**Homo sapiens C7 – Complement component C7**

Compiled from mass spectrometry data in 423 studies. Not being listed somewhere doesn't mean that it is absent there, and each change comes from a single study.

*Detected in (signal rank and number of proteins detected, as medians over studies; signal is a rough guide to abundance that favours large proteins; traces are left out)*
* femoral artery: no. 130 of 3600 (1 study)
* surgical drain fluid: no. 120 of 1700 (1 study)
* mitral valve: no. 170 of 3000 (1 study)
* cerebrospinal fluid: no. 82 of 720 (33 studies, middle half 59 to 100)
* aortic valve: no. 200 of 3800 (1 study)
* pleura: no. 250 of 5500 (1 study)
* sonicate fluid: no. 150 of 1900 (2 studies, 140 to 160)
* wound fluid: no. 100 of 750 (1 study)
* cord blood plasma: no. 48 of 150 (1 study)
* drain fluid: no. 150 of 1500 (1 study)
* follicular fluid: no. 97 of 590 (2 studies, 90 to 100)
* carotid atherosclerotic plaque: no. 240 of 3000 (2 studies, 95 to 390)
* exhaled breath condensate (Homo sapiens with Mycobacterium tuberculosis): no. 70 of 240 (1 study)
* aqueous humor: no. 130 of 740 (6 studies, 88 to 310)
* ovary: no. 240 of 2300 (1 study)
* bronchoalveolar lavage fluid: no. 210 of 1800 (5 studies, 95 to 1400)
* mural thrombus: no. 220 of 1700 (1 study)
* exhaled breath condensate: no. 91 of 270 (1 study)
* blood serum: no. 100 of 320 (35 studies, middle half 86 to 120)
* blood plasma: no. 100 of 320 (72 studies, middle half 88 to 120)
* blood plasma (Homo sapiens with Severe acute respiratory syndrome coronavirus 2): no. 100 of 290 (1 study)
* urine: no. 180 of 900 (13 studies, middle half 150 to 280)
* meninges: no. 350 of 3100 (1 study)
* synovial fluid: no. 110 of 310 (3 studies, 69 to 130)
* synovial membrane: no. 530 of 7000 (1 study)
* vitreous humor: no. 160 of 600 (4 studies, 67 to 290)
* uterine fluid: no. 340 of 2400 (1 study)
* amniotic fluid: no. 300 of 1700 (2 studies, 220 to 380)
* right atrium: no. 530 of 5200 (2 studies, 470 to 580)
* pancreatic tumor: no. 530 of 5100 (4 studies, 460 to 850)
* gingival crevicular fluid: no. 220 of 880 (1 study)
* kidney perfusate: no. 140 of 310 (1 study)
* intervertebral disc (Homo sapiens with Mycobacterium tuberculosis): no. 300 of 1400 (1 study)
* blood: no. 250 of 950 (3 studies, 110 to 1400)
* nasal secretions: no. 300 of 1400 (1 study)
* left atrium: no. 670 of 5300 (1 study)
* seroma fluid: no. 140 of 210 (1 study)
* intervertebral disc: no. 370 of 1400 (1 study)
* bronchoalveolar lavage fluid (Homo sapiens with Severe acute respiratory syndrome coronavirus 2): no. 270 of 720 (1 study)
* kidney tubulointerstitium: no. 830 of 6800 (1 study)
* pancreatic tumor stroma: no. 450 of 1900 (1 study)
* seminal vesicle: no. 460 of 1800 (1 study)
* ovarian carcinoma: no. 730 of 4400 (1 study)
* thoracic aorta: no. 920 of 6800 (1 study)
* urinary bladder: no. 640 of 3100 (2 studies, 190 to 1100)
* metastatic pancreatic ductal adenocarcinoma tumor: no. 960 of 7000 (1 study)
* glomeruli: no. 740 of 3800 (2 studies, 80 to 1400)
* uterosacral ligament: no. 360 of 870 (1 study)
* bile: no. 550 of 2000 (2 studies, 360 to 740)
* kidney cortex: no. 840 of 4600 (2 studies, 820 to 850)
* infrarenal aorta: no. 610 of 2300 (1 study)
* glomerulus: no. 540 of 1900 (3 studies, 160 to 1300)
* adrenal gland: no. 1000 of 6300 (3 studies, 880 to 2300)
* prostate: no. 650 of 2500 (3 studies, 400 to 940)
* head and neck squamous cell carcinoma tumor: no. 1200 of 9200 (1 study)
* lung: no. 710 of 2900 (8 studies, middle half 530 to 1100)
* carotid artery: no. 630 of 2200 (1 study)
* visceral adipose tissue: no. 640 of 2300 (3 studies, 580 to 890)
* gingival crevicular fluid (Homo sapiens with microbial community): no. 690 of 2500 (1 study)
* breast milk: no. 310 of 460 (1 study)
* tear fluid and conjunctival cells: no. 480 of 1100 (1 study)
* liver metastasis: no. 1200 of 7000 (1 study)
* breast: no. 980 of 4200 (4 studies, 660 to 1800)
* inner annulus fibrosus: no. 480 of 970 (1 study)
* olfactory mucosa: no. 900 of 3300 (1 study)
* thrombus: no. 760 of 2300 (1 study)
* ocular surface: no. 650 of 1600 (1 study)
* skeletal muscle: no. 970 of 3400 (4 studies, 630 to 2500)
* feces: no. 420 of 610 (1 study)
* colon: no. 1200 of 4600 (4 studies, 230 to 2500)
* colon submucosa/wall: no. 970 of 3000 (1 study)
* lymph node perfusate: no. 690 of 1500 (1 study)
* metastatic tumor: no. 830 of 2100 (1 study)
* right atrial appendage: no. 1200 of 3900 (1 study)
* dermal interstitial fluid: no. 660 of 1300 (1 study)
* melanoma: no. 1500 of 6100 (2 studies, 940 to 2000)
* kidney: no. 1100 of 3200 (7 studies, 380 to 1600)
* outer annulus fibrosus: no. 740 of 1500 (1 study)
* trigeminal ganglion: no. 910 of 2300 (1 study)
* liver spheroids: no. 1500 of 5900 (1 study)
* tear fluid: no. 1100 of 3000 (5 studies, 860 to 1100)
* tumor: no. 1600 of 6200 (1 study)
* right ventricle myocardium: no. 1000 of 2600 (1 study)
* heart: no. 1300 of 4200 (3 studies, 1100 to 1800)
* coronary artery: no. 600 of 880 (1 study)
* skull: no. 1300 of 4200 (2 studies, 620 to 2000)
* adrenal medulla: no. 1000 of 2400 (1 study)
* paraganglioma: no. 1300 of 3500 (1 study)
* exocrine pancreas parenchyma: no. 1700 of 5900 (1 study)
* skin: no. 1300 of 3600 (8 studies, middle half 1100 to 2500)
* NP/inner annulus fibrosus: no. 690 of 990 (1 study)
* nasal mucosa: no. 1400 of 4000 (1 study)
* anus: no. 1100 of 2600 (1 study)
* ovarian tumor: no. 1900 of 7300 (3 studies, 890 to 3100)
* heart left ventricle: no. 1800 of 6800 (2 studies, 1000 to 2700)
* fibroblastic foci: no. 1200 of 2700 (1 study)
* lung tumor: no. 1800 of 5700 (4 studies, 930 to 3700)
* myocardium: no. 1300 of 2800 (1 study)
* placenta: no. 1300 of 2500 (1 study)
* thyroid: no. 1200 of 2200 (1 study)
* gastric tumor stroma: no. 1000 of 1500 (1 study)
* esophagus: no. 1800 of 4700 (2 studies, 1300 to 2300)
* pancreatic stroma: no. 1200 of 2000 (1 study)
* colon mucosa: no. 1700 of 4200 (3 studies, 1700 to 2000)
* kidney tubules: no. 1900 of 5000 (1 study)
* naive T cells: no. 2100 of 5400 (1 study)
* anterior lens capsule: no. 2100 of 5500 (1 study)
* left ventricle: no. 2000 of 5000 (5 studies, 1300 to 2300)
* bile duct: no. 2000 of 4600 (1 study)
* craniopharyngioma: no. 1700 of 3600 (1 study)
* left ventricle myocardium: no. 1500 of 2700 (2 studies, 1300 to 1700)
* pancreatic neuroendocrine neoplasm: no. 2500 of 7000 (1 study)
* exocrine pancreas: no. 2400 of 6700 (1 study)
* thyroid gland: no. 1900 of 4100 (2 studies, 1400 to 2500)
* liver: no. 2100 of 4900 (11 studies, middle half 1600 to 3100)
* interventricular septum: no. 2300 of 5400 (1 study)
* tonsil: no. 1900 of 3600 (2 studies, 840 to 3100)
* vertebra: no. 2700 of 5700 (1 study)
* temporal artery: no. 2400 of 4200 (1 study)
* intermediate monocytes: no. 2400 of 4100 (1 study)
* skull bone marrow: no. 2500 of 4300 (1 study)
* jejunal enterocytes: no. 3100 of 6200 (1 study)
* medulloblastoma: no. 3400 of 7700 (2 studies, 2600 to 4300)
* colorectal tumor: no. 2900 of 5100 (4 studies, 2000 to 3600)
* glioblastoma: no. 2700 of 4300 (2 studies, 1500 to 3900)
* pelvis: no. 3000 of 5400 (1 study)
* pancreas: no. 3400 of 6200 (3 studies, 2200 to 4300)
* breast tumor: no. 3100 of 4800 (2 studies, 1900 to 4200)
* pancreatic islets: no. 3700 of 6900 (1 study)
* occipital artery: no. 2900 of 4200 (1 study)
* medulloblastoma tumor: no. 4400 of 8300 (1 study)
* soleus muscle: no. 3700 of 5800 (1 study)
* jejunal mucosa: no. 4100 of 6400 (1 study)
* white matter: no. 4500 of 6900 (1 study)

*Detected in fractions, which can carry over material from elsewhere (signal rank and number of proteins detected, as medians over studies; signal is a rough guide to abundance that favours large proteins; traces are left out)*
* blood plasma, bead-enriched proteins: no. 15 of 240 (1 study)
* kidney machine perfusate, depleted of abundant proteins: no. 31 of 600 (1 study)
* cerebrospinal fluid, bead-enriched fraction: no. 40 of 880 (1 study)
* blood serum, pH 11 aqueous phase fraction: no. 20 of 180 (1 study)
* pericardial fluid, depleted of abundant proteins: no. 30 of 380 (1 study)
* cerebrospinal fluid, extracellular vesicles: no. 57 of 1300 (1 study)
* blood serum, pH 11 detergent phase fraction: no. 22 of 160 (1 study)
* cerebrospinal fluid, depleted of abundant proteins: no. 48 of 730 (4 studies, 36 to 68)
* synovial fluid, depleted of abundant proteins: no. 36 of 350 (1 study)
* blood, depleted of abundant proteins: no. 53 of 710 (1 study)
* ascites, depleted of abundant proteins: no. 44 of 420 (1 study)
* blood serum, depleted of abundant proteins: no. 46 of 440 (16 studies, middle half 40 to 66)
* blood plasma, depleted of abundant proteins (Homo sapiens with Salmonella enterica): no. 42 of 350 (1 study)
* blood plasma, depleted of abundant proteins: no. 60 of 520 (36 studies, middle half 46 to 72)
* amniotic fluid, depleted of abundant proteins (Homo sapiens with Human cytomegalovirus): no. 85 of 960 (1 study)
* cord blood plasma, depleted of abundant proteins: no. 34 of 140 (1 study)
* blood plasma, extracellular vesicles (Homo sapiens with Leishmania infantum): no. 54 of 300 (1 study)
* bronchoalveolar lavage fluid, depleted of abundant proteins: no. 110 of 1200 (2 studies, 100 to 120)
* hemodialysis filter membrane eluate, eluate: no. 140 of 1000 (1 study)
* blood plasma, extracellular vesicles: no. 130 of 730 (5 studies, 53 to 180)
* aortic valve, core matrisome extract: no. 140 of 740 (1 study)
* aqueous humor, depleted of abundant proteins: no. 120 of 530 (1 study)
* carotid atherosclerotic plaque, extracellular vesicles: no. 170 of 980 (2 studies, 160 to 180)
* amniotic fluid, extracellular vesicles: no. 330 of 3400 (3 studies, 130 to 510)
* aortic valve, extracellular vesicles: no. 170 of 900 (1 study)
* leukocyte- and platelet-rich fibrin, culture medium: no. 190 of 900 (1 study)
* ascites, extracellular vesicles: no. 270 of 1600 (2 studies, 150 to 400)
* placenta, extracellular matrix: no. 260 of 1100 (1 study)
* kidney tubulointerstitium, extracellular matrix-enriched fraction: no. 310 of 1500 (1 study)
* breast adipose tissue, extracellular vesicles: no. 380 of 2300 (1 study)
* glomerulus, extracellular matrix-enriched fraction: no. 270 of 1100 (1 study)
* skin, amyloid fibril extract: no. 370 of 1900 (1 study)
* urine, extracellular vesicles: no. 480 of 1700 (2 studies, 200 to 760)

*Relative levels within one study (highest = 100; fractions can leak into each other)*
* right atrium 100, left atrium 82, left ventricle 27
* fractions of blood plasma: depleted of abundant proteins 100, whole 35, extracellular vesicles 26

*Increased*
* Top14 abundant-protein-depleted blood plasma from adult humans | COVID-19 pneumonia vs healthy donors | 1.5-fold (n=10)
* purified Chlamydia trachomatis L2 elementary bodies after incubation with human serum | normal human serum vs heat-inactivated human serum | quantified only in normal serum (n=3)
* RIPA-soluble protein fraction of human liver tissue | severe alcohol-related hepatitis vs healthy liver | 7.4-fold (n=11)
* RIPA-soluble protein fraction of human liver tissue | alcohol-related cirrhosis vs healthy liver | 4.9-fold (n=11)
* RIPA-insoluble protein fraction of human liver tissue | severe alcohol-related hepatitis vs healthy liver | 3.5-fold (n=11)
* full-thickness skin biopsies from leg wounds of healthy older adults | 7 days after wounding vs 1 day after wounding | 1.4-fold (n=14)
* urine of adult people | CKD stage 5 vs healthy controls | 6.2-fold (n=6)
* urine of adult people | CKD stage 5 vs CKD stage 1 | 5.2-fold (n=9)
* urine of people in living kidney transplantation | recipients 4 weeks after transplantation vs donors before transplantation | 2.7-fold (n=23)
* urine of people in living kidney transplantation | recipients 1 year after transplantation vs donors before transplantation | 2.2-fold (n=4)
* tissue-engineered human veins | reconditioning with whole blood vs decellularized | 4.3-fold (n=15)

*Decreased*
* adrenal gland tissue from children | adrenocortical tumour vs normal adrenal tissue | 2.5-fold (n=32)
* large extracellular vesicles isolated from blood plasma of healthy adults | 7 days storage vs immediate processing, citrate tube | 7.6-fold (n=3)
* surgically resected breast tissue from patients with triple-negative breast cancer | triple-negative breast tumor vs matched adjacent non-tumor tissue | 2.6-fold (n=9)
* human carotid artery tissue | complicated lesion vs atheromatous plaque | quantified only in atheroma (n=5)
* human carotid artery tissue | complicated lesion vs atheromatous plaque | quantified only in Atheroma (n=5)
* cerebrospinal fluid from human donors | 1% blood spike-in vs no blood | 2.8-fold (n=4)
* colon tissue of patients with metastatic colorectal cancer | primary colorectal carcinoma vs normal adjacent mucosa | 3-fold (n=4)
* colon tissue from colorectal cancer patients | colorectal cancer tumor vs adjacent normal tissue | 2.1-fold (n=45)
* fresh-frozen tumour tissue from patients with liver or bile duct cancers | hepatocellular carcinoma vs intrahepatic cholangiocarcinoma on normal liver | 4.7-fold (n=6)
* surgically resected lung tissue from lung adenocarcinoma patients | lung adenocarcinoma vs matched adjacent normal lung | 7.4-fold (n=22)
* early-stage non-small cell lung cancer tumours | large cell neuroendocrine carcinoma vs adenocarcinoma | 1.4-fold (n=10)
* prostate tissue from men after radical prostatectomy | prostate cancer (all five grades pooled) vs benign prostatic hyperplasia | 1.9-fold (n=5)
* right ventricular myocardium of human hearts | HFrEF without right ventricular dysfunction vs non-failing donor hearts | 1.8-fold (n=10)

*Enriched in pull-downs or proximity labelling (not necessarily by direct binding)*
* pooled human plasma affinity-enriched on Strep-Tactin resin with a tagged bait | streptolysin O pull-down vs GFP pull-down, 50% plasma | quantified only in SLO 50% (n=3, technical repeats)
* Strep-Tactin pull-downs from pooled human blood plasma | streptolysin O pull-down vs GFP alone, undiluted plasma | 46-fold (n=3, technical repeats)
* Strep-Tactin pull-downs from pooled human blood plasma | C5a peptidase pull-down vs GFP alone, undiluted plasma | 2.8-fold (n=3, technical repeats)
* Strep-Tactin pull-downs from pooled human blood plasma | streptolysin O pull-down vs GFP alone, plasma diluted to 50% | 14-fold (n=3, technical repeats)

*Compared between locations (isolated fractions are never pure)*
* Homo sapiens ascites | EV-rich SEC fraction vs bulk protein SEC fraction | 2.7-fold lower (n=12)
* laser-capture microdissected formalin-fixed lung tissue from humans | fibroblastic foci vs IPF alveoli | 3-fold higher (n=12)
* human heart tissue biopsies from patients undergoing mitral valve surgery | left atrium vs left ventricle | 3-fold higher (n=3)
* Homo sapiens | islets vs exocrine tissue, non-pregnant | 1.6-fold lower (n=6)
* Homo sapiens | stroma vs tumor epithelium | 13-fold higher (n=15)
* Homo sapiens | skull vs pelvis | 1.8-fold higher (n=15)
* Homo sapiens | subacromial bursa vs supraspinatus tendon | 2-fold lower (n=7)